Title: Leaf proteins differing between resistant and susceptible popcorn (Zea mays) inbred lines 4 days after Bipolaris maydis inoculation

Two popcorn inbred lines were compared after spray inoculation with Bipolaris maydis, the fungus that causes southern leaf blight. L66 resists the disease and L51 is susceptible. Leaves were sampled 4 days after inoculation at the V4 stage.

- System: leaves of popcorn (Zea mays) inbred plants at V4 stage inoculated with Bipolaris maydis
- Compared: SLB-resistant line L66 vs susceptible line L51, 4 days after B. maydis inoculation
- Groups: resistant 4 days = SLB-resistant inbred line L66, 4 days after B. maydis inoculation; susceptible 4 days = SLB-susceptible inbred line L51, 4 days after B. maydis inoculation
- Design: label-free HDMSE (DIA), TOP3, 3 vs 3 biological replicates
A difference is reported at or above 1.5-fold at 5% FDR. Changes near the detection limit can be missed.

Of 691 proteins compared, 29 were higher and 14 lower in “resistant 4 days” than in “susceptible 4 days”.

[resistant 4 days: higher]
gene name	protein	factor	replicates agreeing
ZEAMMB73_Zm00001d009774	Nucleoside diphosphate kinase	22-fold	3/3
LOC103640891	Photosystem I reaction center subunit N	15-fold	3/3
SODA.1	Superoxide dismutase [Mn] 3.2, mitochondrial	13-fold	3/3
LOC103645954	36.4 kDa proline-rich protein	12-fold	3/3
UP3	Stress-response A/B barrel domain-containing protein UP3	7.5-fold	3/3
LOC100217011	Peroxidase	7.5-fold	3/3
LOC100273230	Dirigent protein	7.5-fold	3/3
ZEAMMB73_Zm00001d022456	Peroxidase	5.4-fold	3/3
ZEAMMB73_Zm00001d011513	Polynucleotidyl transferase ribonuclease H-like superfamily protein	4.6-fold	3/3

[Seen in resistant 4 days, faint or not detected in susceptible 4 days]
id	protein	replicates detected
ZEAMMB73_Zm00001d004942	Uncharacterized protein	3/3
LOC100278647	Uncharacterized protein	3/3
EFTS	Elongation factor Ts, mitochondrial	3/3
LOC542216	Late embryogenesis abundant protein, group 3	3/3
BROM1_2	Cysteine proteinases superfamily protein	3/3
ZEAMMB73_Zm00001d003446	Gamma-glutamyltranspeptidase 1	3/3
LOX	Lipoxygenase	3/3
LOC100192746	Histone H3	3/3
ZEAMMB73_Zm00001d035201	60S acidic ribosomal protein P0	3/3
ATP4_0	ATP synthase delta chain	3/3
ZEAMMB73_Zm00001d007301	Protein disulfide-isomerase	3/3
LOC100282512	Chlorophyll a-b binding protein, chloroplastic	3/3
ZEAMMB73_Zm00001d012168	Membrane-associated protein VIPP1 chloroplastic	3/3
LOC100382057	Ubiquitin-conjugating enzyme E2 variant 1C	3/3
P80680	Ferredoxin-thioredoxin reductase, variable chain	3/3
ZEAMMB73_Zm00001d034665	NAD-dependent epimerase/dehydratase	3/3
A0A1X7YDH9	Uncharacterized protein	3/3
ZEAMMB73_Zm00001d023994	Beta-glucosidase, chloroplastic	3/3
Ppc1C	Phosphoenolpyruvate carboxylase	3/3
ZEAMMB73_Zm00001d050344	Callose synthase 7	3/3

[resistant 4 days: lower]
symbol	protein	factor	replicates agreeing
LOC103653580	Peptidyl-prolyl cis-trans isomerase	8.6-fold	3/3
LOC100191222	Triosephosphate isomerase	7.8-fold	3/3
ZEAMMB73_Zm00001d018386	Aspartate aminotransferase chloroplastic	6.4-fold	3/3
LOC542372	PEP carboxylase	3.2-fold	3/3

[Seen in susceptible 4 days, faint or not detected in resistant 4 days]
gene	name	replicates detected
GPX6_0	Glutathione peroxidase	3/3
ZEAMMB73_Zm00001d045226	Cysteine proteinases superfamily protein	3/3
ZEAMMB73_Zm00001d050666	2-Cys peroxiredoxin BAS1 chloroplastic	3/3
ZEAMMB73_Zm00001d040235	Cysteine synthase mitochondrial	3/3
ZEAMMB73_Zm00001d012088	Uncharacterized protein	3/3
ZEAMMB73_Zm00001d051001	Glyceraldehyde-3-phosphate dehydrogenase	3/3
ZEAMMB73_Zm00001d047893	Phosphoenolpyruvate carboxykinase homolog2	3/3
ZEAMMB73_Zm00001d033746	Phosphoglucomutase1	3/3
ZEAMMB73_Zm00001d053377	50S ribosomal protein L21 chloroplastic	3/3
ZEAMMB73_Zm00001d025593	Glyceraldehyde-3-phosphate dehydrogenase GAPA1 chloroplastic	3/3

The resistant line has more of several antioxidant and defence-associated proteins: mitochondrial Mn superoxide dismutase, two peroxidases and a dirigent protein, with lipoxygenase detected only in it. Glutathione peroxidase, a chloroplast 2-Cys peroxiredoxin and glyceraldehyde-3-phosphate dehydrogenases were detected only in the susceptible line. Without uninoculated plants, these differences may partly be constitutive between the two inbreds, and chloroplast proteins as a group ran lower in the resistant line at this time.